**PNP1 Probable polyribonucleotide nucleotidyltransferase 1, chloroplastic, Oryza sativa**

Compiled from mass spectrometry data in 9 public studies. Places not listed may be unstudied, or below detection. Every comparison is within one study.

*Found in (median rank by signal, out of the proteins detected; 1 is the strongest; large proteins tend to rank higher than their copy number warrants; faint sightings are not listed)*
* leaf; #740 of 6200 (7 studies, 270 to 3800)
* seedling; #910 of 4200 (1 study)
* leaf (Oryza sativa with Magnaporthe oryzae); #870 of 2300 (1 study)
* shoot; #1400 of 4300 (1 study)
* shoot (Oryza sativa with Rhizoctonia solani); #1500 of 4300 (1 study)